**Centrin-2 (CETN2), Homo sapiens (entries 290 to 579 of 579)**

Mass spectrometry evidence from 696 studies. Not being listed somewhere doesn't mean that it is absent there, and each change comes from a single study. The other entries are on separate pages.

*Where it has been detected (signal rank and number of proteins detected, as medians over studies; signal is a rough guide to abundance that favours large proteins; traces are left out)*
• A549 cells (Homo sapiens with Influenza A virus): #3200 of 7100 (4 studies, 2900 to 4500)
• CD4+ T cells: #3400 of 7700 (2 studies, 2700 to 4100)
• testis: #2900 of 5700 (1 study)
• renal proximal tubular epithelial cells: #3400 of 7500 (1 study)
• ovarian tumor: #3300 of 7300 (3 studies, 3000 to 3600)
• articular chondrocytes: #3300 of 7200 (1 study)
• SK-MEL-28 cells: #4000 of 11000 (1 study)
• 1BR3-hTERT cells: #3300 of 7400 (1 study)
• renal proximal tubular epithelial cells (Homo sapiens with BK polyomavirus): #3400 of 7500 (1 study)
• MOLT-4 cells: #2900 of 5600 (2 studies, 2700 to 3100)
• LGG275 astrocytoma cells: #2800 of 5300 (1 study)
• H460 cells: #2700 of 4800 (2 studies, 2000 to 3400)
• RH36 cells: #2600 of 4300 (1 study)
• parietal cortex: #2400 of 3700 (1 study)
• endothelial cells: #2600 of 4300 (1 study)
• AML cells: #3000 of 6000 (3 studies, 2700 to 4100)
• MIA PaCa-2 cells: #3100 of 6100 (7 studies, 1400 to 3900)
• NB1 cells: #3600 of 8300 (2 studies, 3300 to 3800)
• perirhinal cortex: #2700 of 4900 (1 study)
• trophectoderm-like cells: #3700 of 8600 (1 study)
• AML blasts: #2800 of 5000 (1 study)
• coronary artery smooth muscle cells: #2500 of 4000 (1 study)
• NLF cells: #2400 of 3600 (1 study)
• medulloblastoma: #3400 of 7200 (1 study)
• SW1990 cells: #3300 of 7000 (1 study)
• fibroblasts: #3300 of 7000 (4 studies, 3000 to 4900)
• SW1463 cells: #3700 of 8600 (1 study)
• breast: #3200 of 6600 (2 studies, 3100 to 3400)
• NCI-H1650 cells: #2300 of 3300 (1 study)
• brain: #2700 of 4700 (3 studies, 2400 to 3600)
• NCI-H2030 cells: #3200 of 6200 (1 study)
• U-937 cells: #3100 of 6100 (4 studies, 1800 to 3900)
• olfactory mucosa: #2300 of 3300 (1 study)
• Hep3B2.1-7 cells: #3300 of 6600 (1 study)
• MV4-11 cells: #3300 of 6700 (4 studies, 2400 to 4400)
• 22Rv1 cells: #2900 of 5100 (4 studies, 2000 to 4200)
• SK-N-BE(2) cells: #3300 of 6800 (2 studies, 2800 to 3900)
• mesenchymal stem cells: #3400 of 6900 (2 studies, 3100 to 3700)
• BE(2)-C cells: #3000 of 5400 (2 studies, 2400 to 3600)
• iPS cells: #3400 of 7100 (2 studies, 2500 to 4400)
• SW620 cells: #3500 of 7200 (2 studies, 3300 to 3700)
• HFFF2 cells (Homo sapiens with Human betaherpesvirus 5): #3400 of 6800 (1 study)
• peripheral blood mononuclear cells: #3200 of 6300 (3 studies, 2800 to 3900)
• iPSC-derived cardiomyocytes: #3300 of 6400 (4 studies, 2700 to 4000)
• iPSC-derived cardiomyocyte differentiation culture: #2700 of 4400 (1 study)
• ChiPS4 cells: #2600 of 3900 (1 study)
• transplanted colon organoids: #3400 of 6700 (1 study)
• SCaBER cells: #3000 of 5400 (1 study)
• cholangiocytes: #3600 of 7500 (1 study)
• OV81.2 cells: #3500 of 7200 (1 study)
• kidney cortex: #3300 of 6200 (1 study)
• MelJuSo cells: #3400 of 6700 (1 study)
• right atrium: #3000 of 5200 (2 studies, 2600 to 3400)
• N/TERT keratinocytes: #2800 of 4700 (1 study)
• RPE1 cells: #3000 of 5100 (2 studies, 2900 to 3000)
• breast tumor: #2900 of 5000 (2 studies, 1800 to 4100)
• skin-derived mast cells: #2700 of 4100 (1 study)
• enteroids: #3300 of 6300 (1 study)
• nasal mucosa: #2600 of 4000 (1 study)
• femoral artery: #2500 of 3600 (1 study)
• A549 cells (Homo sapiens with Influenza B virus): #3100 of 5300 (1 study)
• kidney tubular epithelial cells: #4100 of 9200 (1 study)
• HFFF-TERT fibroblasts (Homo sapiens with Human betaherpesvirus 5): #3800 of 7800 (1 study)
• lung microvascular endothelial cells: #2900 of 4600 (1 study)
• vertebra: #3200 of 5700 (1 study)
• A-498 cells: #3700 of 7400 (1 study)
• HaCaT cells: #3900 of 8400 (3 studies, 2600 to 4400)
• DKFZ-BT40 cells: #3200 of 5600 (1 study)
• thoracic aorta: #3600 of 6800 (1 study)
• hippocampus: #2800 of 4200 (3 studies, 1200 to 3200)
• K562 cells: #3600 of 7100 (13 studies, middle half 2800 to 3900)
• LNCaP cells: #3600 of 6700 (3 studies, 3300 to 4000)
• cancer cell lines: #3600 of 6900 (2 studies, 2200 to 5000)
• head and neck squamous cell carcinoma tumor: #4200 of 9200 (1 study)
• white matter: #3200 of 5200 (2 studies, 2200 to 4100)
• BT-474 cells: #3300 of 5800 (4 studies, 1700 to 3800)
• U251 cells: #3500 of 6500 (2 studies, 3300 to 3800)
• THP-1 macrophages: #3300 of 5500 (3 studies, 860 to 4400)
• MCF10A cells: #3700 of 7200 (5 studies, 3100 to 4900)
• SIG-M5 cells: #3400 of 5800 (1 study)
• RD cells: #3900 of 7700 (2 studies, 2600 to 5100)
• RCC4 cells: #3500 of 6300 (1 study)
• jejunal mucosa: #3500 of 6400 (1 study)
• cardiac organoids: #3600 of 6600 (1 study)
• hippocampal graft (Homo sapiens with Mus musculus): #3900 of 7600 (1 study)
• HBEC3-KT cells: #3000 of 4600 (1 study)
• cultured breast cell line: #3700 of 6900 (1 study)
• TIG-3 cells: #3700 of 6700 (1 study)
• BJ-5ta cells: #3600 of 6400 (1 study)
• HT-1080 cells: #3700 of 6600 (4 studies, 680 to 5000)
• HT-29 cells: #4100 of 8300 (4 studies, 1400 to 4400)
• pancreas: #3600 of 6300 (2 studies, 2800 to 4400)
• entorhinal cortex: #3100 of 4800 (1 study)
• naive T cells: #3300 of 5400 (1 study)
• NCI-H929 cells: #4200 of 8500 (1 study)
• T2 cells: #3100 of 4700 (1 study)
• iPSC-derived myoblasts: #3500 of 5700 (1 study)
• LS174T cells: #3500 of 6000 (1 study)
• A2780 cells: #3900 of 7300 (1 study)
• exocrine pancreas: #3500 of 5800 (2 studies, 2500 to 4500)
• memory T cells: #3400 of 5500 (1 study)
• myotubes: #3200 of 4800 (1 study)
• AGS cells: #3700 of 6500 (2 studies, 3000 to 4400)
• SK-MEL-2 cells: #3700 of 6600 (1 study)
• NALM-6 cells: #4200 of 8100 (1 study)
• jejunal enterocytes: #3600 of 6200 (1 study)
• LNCaP AI cells: #3800 of 6700 (1 study)
• NB4 cells: #3600 of 6000 (1 study)
• microglia: #4000 of 7200 (1 study)
• iPSC-derived cardiac cells: #3900 of 6800 (1 study)
• KM12 cells: #3800 of 6700 (1 study)
• OECM-1 cells: #3800 of 6700 (1 study)
• dermal microvascular endothelial cells: #3900 of 6700 (2 studies)
• H441 cells: #4200 of 7700 (2 studies, 4000 to 4300)
• HPAF-II cells: #3300 of 4900 (1 study)
• SU.86.86 cells: #4300 of 7900 (1 study)
• coronary artery endothelial cells: #3300 of 4800 (1 study)
• OCI-AML3 cells: #3700 of 6000 (1 study)
• HCCLM3 cells: #3700 of 5800 (1 study)
• interventricular septum: #3600 of 5400 (1 study)
• left atrium: #3500 of 5300 (1 study)
• CA1 region of hippocampus: #3500 of 5300 (1 study)
• THP-1 cells: #3900 of 6400 (3 studies, 3900 to 4200)
• Capan-2 cells: #3400 of 4900 (1 study)
• Panc 10.05 cells: #3600 of 5500 (1 study)
• MEL202 R625G-DEG cells: #4400 of 7900 (1 study)
• OVCAR-8 cells: #3800 of 6000 (1 study)
• umbilical vein endothelial cells: #3500 of 5200 (3 studies, 1300 to 3600)
• MM.1S cells: #3800 of 5900 (7 studies, 2700 to 4800)
• induced neurons: #4300 of 7600 (3 studies, 2100 to 5600)
• K029A cells: #4000 of 6600 (1 study)
• iPSC-derived microglia: #4000 of 6500 (1 study)
• adrenal gland: #3900 of 6300 (1 study)
• blood neutrophils: #3500 of 5000 (1 study)
• aortic smooth muscle cells: #3600 of 5300 (1 study)
• IMR-90 cells: #4300 of 7500 (1 study)
• liver metastasis: #4200 of 7000 (1 study)
• QBI-293 cells: #4200 of 7000 (1 study)
• cultured cancer cells: #4600 of 8300 (1 study)
• lung adenocarcinoma cells: #4300 of 7100 (2 studies, 2900 to 5600)
• fibroblasts (Homo sapiens with Human betaherpesvirus 5): #4200 of 6900 (1 study)
• pelvis: #3700 of 5400 (1 study)
• melanoma: #4400 of 7400 (2 studies, 3900 to 4800)
• THP-1 macrophages (Homo sapiens with Vaccinia virus): #4300 of 7200 (1 study)
• intestinal organoid monolayers (Homo sapiens with microbial community): #4100 of 6300 (1 study)
• RS4;11 cells: #3900 of 5800 (1 study)
• Ramos cells: #4200 of 6700 (2 studies, 4100 to 4400)
• myocardium: #4000 of 6000 (1 study)
• SEM cells: #4700 of 8100 (1 study)
• KG-1a cells: #4100 of 6000 (1 study)
• ML-2 cells: #4000 of 5800 (1 study)
• NCI-H292 cells: #4100 of 6000 (1 study)
• CD8+ CAR-T cells: #4200 of 6400 (1 study)
• SKM-1 cells: #4100 of 6000 (1 study)
• iPSC-derived macrophages: #5200 of 9100 (1 study)
• iPSC-derived midbrain progenitor cells: #4500 of 6700 (1 study)
• LS1034 cells: #4900 of 7900 (1 study)
• colon goblet cells: #4500 of 6800 (1 study)
• 1321N1 cells: #5900 of 11000 (1 study)
• JJN-3 cells: #5300 of 8400 (1 study)
• WM239A cells: #4900 of 7200 (1 study)
• PSN1 cells: #5600 of 8900 (1 study)
• OPM-2 cells: #5600 of 8100 (1 study)

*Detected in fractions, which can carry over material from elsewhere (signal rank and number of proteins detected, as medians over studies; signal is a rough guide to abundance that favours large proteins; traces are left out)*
• HUVEC, extracellular vesicles (Homo sapiens with Zika virus): #24 of 660 (1 study)
• KE-37 cells, centrosomes: #330 of 3000 (1 study)
• iPSC-derived astrocytes, culture medium: #410 of 3100 (1 study)
• naive pluripotent stem cells, chromatin: #740 of 5600 (1 study)
• hippocampus, RIPA buffer extract: #710 of 4200 (1 study)
• hippocampus, lysis buffer extract: #880 of 4300 (1 study)
• SU-DHL-5 cells, chromatin: #880 of 3400 (1 study)
• U2OS cells, chromatin: #1200 of 4400 (2 studies, 910 to 1400)
• SW480 cells, culture medium: #1300 of 5100 (1 study)
• iPSC-derived cardiac fibroblast matrix, decellularized extracellular matrix: #1500 of 5700 (1 study)
• HEK293F cells, nucleus: #1500 of 5100 (1 study)

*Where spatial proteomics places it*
• chromatin: U2OS cells, A549 cells
• nucleus: Flp-In 293 cells
• cytosol, including cytoskeleton: HCC827 cells

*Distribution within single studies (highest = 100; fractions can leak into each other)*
• MCF7 cells 100, BT-549 cells 64, LCC2 cells 63, HCC70 cells 55, down to HCC1937 cells 36
• MCF7 cells 100, SUM149PT cells 62, HCC1419 cells 61, T47D cells 56, down to HCC1143 cells 39
• embryonic stem cells 100, embryoid bodies 94, foreskin fibroblasts 55
• KYSE-270 cells 100, COR-L24 cells 95, TT cells 73, SU.86.86 cells 25
• SNU-387 cells 100, PH5CH hepatocytes 91, HLE cells 88, Huh7 cells 82, down to PLC/PRF/5 cells 15
• MCF7 cells 100, A431 cells 93, NCI-H1975 cells 74, BLM cells 62, down to SK-MEL-2 cells 29
• HPAC cells 100, AsPC-1 cells 78, MIA PaCa-2 cells 59, SW1990 cells 56, down to Panc 10.05 cells 39
• SNU-387 cells 100, PH5CH cells 92, HLE cells 89, Huh7 cells 83, down to PLC/PRF/5 cells 15
• fractions of neural stem cells: nucleus 100, whole 48, cytosol 42

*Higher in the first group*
• day 43 vs day 0 of differentiation — human cerebral organoids derived from stem cells — 1.3-fold (n=4)
• embryoid bodies vs iPSCs — embryoid bodies differentiated from human hi12 iPSCs vs human hi12 induced pluripotent stem cells — 1.4-fold (n=3)
• 5 µM FRB44 vs untreated — patient-derived GNS166 glioma stem cells cultured as adherent neural stem cell cultures — 1.7-fold (n=4)
• MRPS27 knockout vs wild type — human HEK293 cells — 1.6-fold (n=4)
• MG132 vs untreated, in wild type — mitochondria isolated from human HEK293 cells — 1.7-fold (n=3)
• chronic heat stress 39 °C for 1 day vs 37 °C, wild type — human HEK293T cells — 1.5-fold (n=3)
• day 1 vs day 0 of doxycycline-induced NGN3 differentiation — human NGN3-inducible iPSC-derived neurons (NGN3m line) differentiated in culture — quantified only in Day 1 (n=3)
• day 9 of differentiation vs day 0 iPSCs — human Ff-I01 iPSCs differentiated into hepatocyte-like cells in 2D culture — 1.4-fold (n=3)
• TGF-β1 (10 days) vs untreated — human MCF10A cells — 1.3-fold (n=2)
• STARD7 shRNA knockdown vs control shRNA — human MCF7 breast cancer cells — 1.8-fold (n=3)
• long-term estrogen-deprived (LTED) vs parental, both serum-starved and unstimulated — human MCF7 breast cancer cells — 2-fold (n=3)
• long-term estrogen-deprived (LTED) cells in their own estrogen-free medium vs parental cells in normal medium — human MCF7 breast cancer cells — 2.7-fold (n=3)
• tamoxifen-resistant (TAMR) cells with 4-hydroxytamoxifen vs parental cells in normal medium — human MCF7 breast cancer cells — 1.8-fold (n=3)
• long-term estrogen deprivation vs parental regular medium — human MCF7 breast cancer cells — 2.4-fold (n=3)
• day 21 neural stem cells vs day 0 iPSCs — 3D neural stem cell spheroids derived from human SBAD2 iPSCs by neural induction vs human SBAD2 induced pluripotent stem cells — 2.9-fold (n=5)
• 5 uM brequinar (24 h) vs DMSO — human PaTu-8988T pancreatic cancer cells — 1.4-fold (n=3)
• PC3 prostate cancer cells vs benign RWPE-1 cells, both in MEM — human PC3 prostate cancer cells vs human RWPE-1 benign prostate epithelial cells — 1.9-fold (n=3)
• day 8 vs day 0 of neuronal induction, 2D culture — human ReNcell neural stem cells differentiated into neurons — 1.8-fold (n=2)
• 48 h after enzymatic dissociation vs undissociated monolayer — human induced pluripotent stem cell-derived retinal pigment epithelium monolayers — 1.4-fold (n=3)
• 10 µM TBBPS vs DMSO (4 days) — in vitro differentiated human SGBS adipocytes — 1.6-fold (n=4)
• 10 µM TBBPS vs DMSO (8 days) — in vitro differentiated human SGBS adipocytes — 1.6-fold (n=4)
• 8 days vs 0 min of differentiation — human pluripotent stem cells differentiating into cerebral organoids — 1.4-fold (n=4)
• MZ1-resistant vs parental — human SUM159 breast cancer cells — 6.1-fold (n=4)
• DON vs untreated — human U1 promonocytic cells latently infected with HIV-1 — 1.3-fold (n=3)
• DON plus prostratin vs untreated — human U1 promonocytic cells latently infected with HIV-1 — 1.4-fold (n=3)
• 10 µM L41 (72 h) vs untreated — human U251 glioblastoma cells — 1.8-fold (n=3)

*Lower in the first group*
• RTCB knockout vs non-targeting control, both pre-treated with interferon alpha — human A549 lung adenocarcinoma cells pre-treated with interferon alpha — quantified only in NTC control (n=4)
• influenza A virus infection (18 h) vs mock — human A549 cells — 1.8-fold (n=3)
• EBV infection (4 days) vs uninfected — primary B cells isolated from human peripheral blood and cultured — 1.6-fold (n=3)
• EBV infection (7 days) vs uninfected — primary B cells isolated from human peripheral blood and cultured — 1.6-fold (n=3)
• EBV infection (14 days) vs uninfected — primary B cells isolated from human peripheral blood and cultured — 1.7-fold (n=3)
• EBV infection (28 days) vs uninfected — primary B cells isolated from human peripheral blood and cultured — 1.5-fold (n=3)
• prototypic OROV BeAn infection vs mock — brain organoids derived from human induced pluripotent stem cells — 1.6-fold (n=3)
• invasive carcinoma vs FOXJ1-negative epithelium — laser-microdissected epithelial cells from human fallopian tube lesions and high-grade serous carcinoma — 2-fold (n=6)
• BI03058451 (1 µM, 24 h) vs DMSO — human HEK293 cells — 1.3-fold (n=3)
• cycloheximide (100 µg/ml, 24 h) vs DMSO — human HEK293 cells — 1.4-fold (n=3)
• COX6B1 knockout vs wild type — human HEK293 cells — 1.5-fold (n=3)
• MG132 vs DMSO in cysteine-free medium — human HEK293T cells — 1.5-fold (n=4)
• 14 days on 2D polystyrene vs day 0 — CD34-positive hematopoietic stem cells from mobilized peripheral blood of healthy donors, expanded in vitro — 1.6-fold (n=4)
• day 12 of HC3X differentiation vs day 0 undifferentiated — human induced pluripotent stem cells undergoing hepatogenic differentiation — 2.8-fold (n=4)
• day 20 of HC3X differentiation vs day 0 undifferentiated — human induced pluripotent stem cells undergoing hepatogenic differentiation — 5.9-fold (n=4)
• sodium butyrate (0.5 mM, 5 days) vs undifferentiated — human HL-60 clone 15 cells — 3.1-fold (n=4)
• day 4 vs day 0 of neuronal differentiation — H9 human embryonic stem cells differentiating into induced neurons by NGN2 induction — 1.3-fold (n=2)
• day 7 of neuronal induction vs undifferentiated iPSCs — human iPSC-derived cells carrying doxycycline-inducible NGN2, cultured feeder-free — 1.5-fold (n=3)
• day 60 vs day 5 of maturation, wild type — human iPSC-derived cardiomyocytes — 4.2-fold (n=3)
• day 60 vs day 5 of maturation, cTnC D65A mutant — human iPSC-derived cardiomyocytes — 5.4-fold (n=3)
• iPSC-derived endothelial cells (day 21) vs undifferentiated iPSCs — human iPSC-derived endothelial cells vs human induced pluripotent stem cells — 2.1-fold (n=3)
• HSV-1 (MOI 1, 5 days) vs mock infection — human iPSC-derived (KOLF2.1J) neurons differentiated for 21 days — 1.5-fold (n=3)
• day 13 of differentiation vs day 0 iPSCs — human Ff-I01 iPSCs differentiated into hepatocyte-like cells in 2D culture — 1.3-fold (n=3)
• day 17 of differentiation vs day 0 iPSCs — human Ff-I01 iPSCs differentiated into hepatocyte-like cells in 2D culture — 2.3-fold (n=2)
• day 21 of differentiation vs day 0 iPSCs — human Ff-I01 iPSCs differentiated into hepatocyte-like cells in 2D culture — 2.1-fold (n=3)
• basal-out suspension culture vs Matrigel culture, both in differentiation medium for 6 days — human jejunal enteroids derived from adult stem cells — 2.1-fold (n=4)
• apical-out suspension culture vs Matrigel culture, both in differentiation medium for 6 days — human jejunal enteroids derived from adult stem cells — 2-fold (n=4)
• 10 nM R1881 vs ethanol vehicle — human LNCaP cells grown in charcoal-stripped serum medium — 1.6-fold (n=3)
• palbociclib (7 days) vs DMSO, in serum-containing medium — human MDA-MB-231 breast cancer cells — 1.5-fold (n=2)
• IGF1 supplementation vs none, day 9 of differentiation — primary human myotubes differentiated in culture from skeletal muscle myoblasts in serum-free medium — 2-fold (n=4)
• EZH2 inhibitor vs DMSO — human OCI-Ly18 diffuse large B cell lymphoma cells — 1.5-fold (n=4)
• day 59 duct-like organoids vs day 13 pancreatic progenitors — pancreatic cells differentiated in vitro from human embryonic stem cell line HUES8 — 1.5-fold (n=3)
• 5 uM brequinar (7 days) vs DMSO — human PaTu-8902 pancreatic cancer cells — 3.2-fold (n=3)
• retinoic acid then retinoic acid plus TPA in 10% FBS for 6 days vs undifferentiated — human SH-SY5Y neuroblastoma cells — 1.5-fold (n=3)
• VZV infection (48 h) vs uninfected — human SK-N-BE2 neuroblastoma cells — 1.5-fold (n=12)
• MPP8 knockout vs non-targeting control — human SK-N-BE2 neuroblastoma cells expressing Cas9 — 1.6-fold (n=3)
• acidic pH 6.4 vs pH 7.4, both in hypoxia — human SW1222 colorectal cancer cells — 1.7-fold (n=3)
• day 60 vs day 40 — intact dorsal forebrain-enriched telencephalic organoids grown from human H9 embryonic stem cells — 1.3-fold (n=3)
• aging vs control — human WI-38 fibroblast cells — 1.6-fold

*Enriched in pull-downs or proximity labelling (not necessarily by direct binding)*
• GFP-XPA wild type pull-down vs GFP alone, after UV-C — GFP-Trap pull-downs from doxycycline-induced human cells expressing GFP-tagged proteins — quantified only in XPA WT UV (n=4)
• double-stranded DNA oligomer 033 pull-down vs beads only — lysates of interferon-treated, differentiated HBV-replicating HepG2H1.3 cells, pulled down with streptavidin beads — quantified only in dsDNA 033 (n=4)
• CDK5RAP2 pull-down vs no-antibody control, DMSO-treated — centrosome-bait immunoprecipitates from iPSC-derived human neural stem cells (day 15) — quantified only in CDK5RAP2 DMSO (n=4)
• XPC bait pull-down vs no-bait control, both etoposide-treated — anti-FLAG pull-downs from human MCF10A cells — quantified only in XPC (n=3)
• EVI1 IP vs IgG IP, in 4x PLASS control cells — anti-EVI1 immunoprecipitates from nuclear lysates of human MUTZ3 cells vs IgG control immunoprecipitates from nuclear lysates of human MUTZ3 cells — quantified only in EVI1 IP PLASS (n=3)
• EVI1 IP vs IgG IP, in 4x PLDLS cells — anti-EVI1 immunoprecipitates from nuclear lysates of human MUTZ3 cells vs IgG control immunoprecipitates from nuclear lysates of human MUTZ3 cells — quantified only in EVI1 IP PLDLS (n=3)
• UVC-irradiated EdU-labelled vs non-irradiated EdU-labelled — anti-EdU/streptavidin pull-downs of repaired chromatin from hTert-immortalised human skin fibroblasts — 4.3-fold (n=3)
• UVC-irradiated EdU-labelled vs UVC-irradiated unlabelled — anti-EdU/streptavidin pull-downs of repaired chromatin from hTert-immortalised human skin fibroblasts — 6.9-fold (n=3)
• RNF4-TULIP2 pull-down vs RNF4-TULIP2-ΔGG pull-down — Ni-NTA pull-downs of RNF4-TULIP2 constructs from human U2OS cells — quantified only in RNF4-TULIP2 (n=2)
• XPC-GFP pull-down vs GFP-NLS pull-down, both UV-C irradiated — anti-GFP pull-downs from human U2OS (FRT) XPC-knockout cells expressing GFP-tagged proteins — 970-fold (n=4)

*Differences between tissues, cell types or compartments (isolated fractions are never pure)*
• density fraction 4 (endo-lysosomal-enriched EVs) vs fraction 1 (plasma membrane-enriched EVs) — extracellular vesicles isolated by density gradient from postmortem brain tissue of individuals with Alzheimer's disease — 1.6-fold higher (n=8)
• density fraction 7 (mitochondria-enriched EVs) vs fraction 4 (endo-lysosomal-enriched EVs) — extracellular vesicles isolated by density gradient from postmortem brain tissue of individuals with Alzheimer's disease — 1.7-fold lower (n=8)
• CAF secretome vs colorectal cancer cell secretome — Homo sapiens culture medium — 1.3-fold lower (n=9)
• nucleus vs cytosol, resting cells — Homo sapiens CD4+ T cells — 5.8-fold higher (n=3)
• FOXJ1-positive vs FOXJ1-negative epithelium — laser-microdissected epithelial cells from human fallopian tube lesions and high-grade serous carcinoma — 2.9-fold higher (n=25)
• foreskin fibroblasts vs HS980 embryonic stem cells — Homo sapiens — 1.8-fold lower (n=3)
• nuclear fraction vs cytoplasmic fraction — Homo sapiens HEK293F cells — 2.4-fold higher (n=4)
• HepG2 cells vs PH5CH hepatocytes — Homo sapiens — 2.4-fold lower (n=3)
• HUVECs vs iPSCs — Homo sapiens — 2-fold lower (n=3)
• 100,000 g pellet vs 10,000 g pellet — extracellular vesicles from conditioned medium of human Jurkat cells — 3.3-fold higher (n=3)
• nucleus vs whole cell input — human neural stem cells — 2-fold higher (n=4)
• nucleus vs cytosol — human neural stem cells — 2.4-fold higher (n=4)
• hSYN1::dTomato+ neurons vs SOX2::EGFP+ progenitors at day 40 — Homo sapiens — 1.4-fold lower (n=3)
• hSYN1::dTomato+ neurons vs SOX2::EGFP+ progenitors at day 60 — Homo sapiens — 1.3-fold lower (n=3)
• subacromial bursa vs supraspinatus tendon — Homo sapiens — 1.6-fold lower (n=7)

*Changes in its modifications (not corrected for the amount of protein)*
• S13 phosphorylation (P41208): vvDD-IL2 vaccinia virus infection vs mock — human PANC-1 pancreatic carcinoma cells — 1.5-fold lower (n=4)
• S14 phosphorylation (P41208): vvDD-IL2 vaccinia virus infection vs mock — human PANC-1 pancreatic carcinoma cells — 1.6-fold lower (n=4)
• S14 phosphorylation (P41208): USP7 inhibitor (2 h) vs untreated — human retinal pigment epithelial cells — 1.9-fold higher (n=3)
• S14 phosphorylation (P41208): USP7 inhibitor (4 h) vs untreated — human retinal pigment epithelial cells — 2.5-fold higher (n=2)
• S14 phosphorylation (P41208): okadaic acid vs untreated — human retinal pigment epithelial cells — 1.9-fold higher (n=3)
• S14 phosphorylation (P41208): DYRK1A(WT)-SFB overexpression vs parental — human RPE-1 retinal pigment epithelial cells — 2-fold lower (n=4)
• S14 phosphorylation (P41208): kinase-dead DYRK1A(K188R)-SFB vs wild-type DYRK1A-SFB overexpression — human RPE-1 retinal pigment epithelial cells — 2.2-fold higher (n=4)
• S20 phosphorylation (P41208): activation for 6 h vs unstimulated — human Jurkat T cells — 2.5-fold higher (n=3)
• S20 phosphorylation (P41208): activation for 18 h vs unstimulated — human Jurkat T cells — 4.7-fold higher (n=3)
• S20 phosphorylation (P41208): differentiated adipocytes (solvent) vs preadipocytes — differentiated human SGBS adipocytes at day 12 vs human SGBS preadipocytes — 2-fold higher (n=4)
• S20 phosphorylation (P41208): 4 days vs 0 min of differentiation — human pluripotent stem cells differentiating into cerebral organoids — 1.6-fold higher (n=4)
• S20 phosphorylation (P41208): 8 days vs 0 min of differentiation — human pluripotent stem cells differentiating into cerebral organoids — 2.1-fold higher (n=4)
• T26 phosphorylation (P41208): 4 days vs 0 min of differentiation — human pluripotent stem cells differentiating into cerebral organoids — 1.6-fold higher (n=4)
• T26 phosphorylation (P41208): 8 days vs 0 min of differentiation — human pluripotent stem cells differentiating into cerebral organoids — 2.3-fold higher (n=4)